**NUP153, Nucleoporin 153 in Sus scrofa**

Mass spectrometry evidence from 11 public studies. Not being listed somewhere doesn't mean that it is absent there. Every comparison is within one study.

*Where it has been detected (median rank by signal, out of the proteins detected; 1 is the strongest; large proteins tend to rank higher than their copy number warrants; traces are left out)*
- granulosa cells  rank 770 of 4300 (1 study)
- lung lower lobe  rank 1200 of 3200 (1 study)
- pancreatic ductal organoids  rank 2200 of 8300 (1 study)
- right atrium  rank 1800 of 5200 (1 study)
- left atrium  rank 1800 of 5200 (1 study)
- right ventricle  rank 1800 of 5000 (1 study)
- left ventricle  rank 1900 of 5000 (1 study)
- endometrium  rank 2200 of 5100 (1 study)
- anterior pituitary cells  rank 2600 of 6400 (1 study)
- lung upper lobe  rank 1800 of 2900 (1 study)
- peripheral blood mononuclear cells  rank 2000 of 2800 (1 study)
- lung  rank 2500 of 4600 (1 study)
- liver  rank 3100 of 5600 (1 study)
- lung  rank 3500 of 6100 (1 study)
- pancreas  rank 3700 of 6000 (1 study)